# Phf3 – PHD finger protein 3, Rattus norvegicus

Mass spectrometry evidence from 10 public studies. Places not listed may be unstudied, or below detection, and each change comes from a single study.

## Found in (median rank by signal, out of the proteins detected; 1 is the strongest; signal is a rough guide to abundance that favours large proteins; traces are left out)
  heart primordium	no. 2100 of 7200 (1 study)
  R28 cells	no. 1800 of 4200 (1 study)
  INS-1E cells	no. 3200 of 10000 (1 study)
  primitive heart tube	no. 2900 of 7100 (1 study)
  liver	no. 2300 of 4100 (1 study)
  INS-1 cells	no. 2900 of 5000 (1 study)
  neurointermediate lobe of pituitary	no. 3700 of 7400 (2 studies, 3600 to 3800)
  NR8383 cells	no. 3900 of 6000 (1 study)
  cultured neuronal cells	no. 4000 of 6300 (1 study)

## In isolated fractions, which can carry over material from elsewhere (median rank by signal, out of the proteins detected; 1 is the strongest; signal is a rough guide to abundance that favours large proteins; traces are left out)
  INS-1E cells, nucleus	no. 630 of 9300 (1 study)

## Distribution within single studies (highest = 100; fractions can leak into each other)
  fractions of INS-1E cells: nucleus 100, whole 8, membranes 7

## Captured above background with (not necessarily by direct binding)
  streptavidin pull-downs of biotinylated proteins from neonatal rat ventricular cardiomyocytes expressing BioID2 | Cypher-BioID2 pull-down vs BioID2 alone | 4.6-fold (n=3)

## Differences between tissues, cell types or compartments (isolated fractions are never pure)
  Rattus norvegicus INS-1E cells | nucleus vs total lysate | 12-fold higher (n=3)